Plasmodium falciparum PF3D7_1229700 (Uncharacterized protein)

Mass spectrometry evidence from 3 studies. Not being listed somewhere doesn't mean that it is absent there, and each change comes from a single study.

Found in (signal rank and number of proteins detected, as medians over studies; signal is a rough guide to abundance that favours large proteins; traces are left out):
  cultured cells; #1400 of 4100 (1 study)
  stage V gametocytes; #1200 of 2300 (1 study)
  gametocytes; #2700 of 4300 (1 study)
  asexual blood stage (Plasmodium falciparum with Homo sapiens); #3800 of 5900 (1 study)

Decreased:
  GD1 knockout vs wild type, day 5 — Plasmodium falciparum gametocytes in cultured human red blood cells — 2x (n=5)